Arabidopsis thaliana HIPP27 Heavy metal-associated isoprenylated plant protein 27

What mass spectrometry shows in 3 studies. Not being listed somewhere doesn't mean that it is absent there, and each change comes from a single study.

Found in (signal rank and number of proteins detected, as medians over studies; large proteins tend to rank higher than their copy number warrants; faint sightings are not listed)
seed [#1200 of 7800 (1 study)]
dry seed [#1800 of 2800 (1 study)]

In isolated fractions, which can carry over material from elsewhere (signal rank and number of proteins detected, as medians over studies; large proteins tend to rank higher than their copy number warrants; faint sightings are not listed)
seed, polysomes [#560 of 5300 (1 study)]
seed, monosomes [#680 of 6300 (1 study)]

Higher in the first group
seeds of Arabidopsis thaliana accession Cvi-0 vs seeds of Arabidopsis thaliana accession Col-0 | Cvi-0 vs Col-0, imbibed seeds, monosomal fraction | 31-fold (n=3)
seeds of Arabidopsis thaliana accession Cvi-0 vs seeds of Arabidopsis thaliana accession Col-0 | Cvi-0 vs Col-0, imbibed seeds, polysomal fraction | 16-fold (n=3)

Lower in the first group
seeds of Arabidopsis thaliana accession Col-0 | imbibed (48 h) vs after-ripened seeds, monosomal fraction | 18-fold (n=3)
seeds of Arabidopsis thaliana accession Col-0 | imbibed (48 h) vs freshly harvested seeds, polysomal fraction | 12-fold (n=3)